== Equus caballus SLC12A4, Solute carrier family 12 member 4 [A0A5F5PXV8] ==

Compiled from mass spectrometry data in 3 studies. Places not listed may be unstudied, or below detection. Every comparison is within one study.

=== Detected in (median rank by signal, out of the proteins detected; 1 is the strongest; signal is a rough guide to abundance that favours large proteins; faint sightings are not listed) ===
* deep digital flexor tendon; #1100 of 3900 (1 study)
* superficial digital flexor tendon; #1600 of 4600 (1 study)
* common digital extensor tendon; #1600 of 3800 (1 study)
* articular cartilage; #2000 of 3000 (1 study)
* myofibroblasts; #2200 of 3200 (1 study)

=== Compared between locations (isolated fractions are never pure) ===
* deep digital flexor tendon vs common digital extensor tendon [Equus caballus]: 1.7-fold higher (n=19)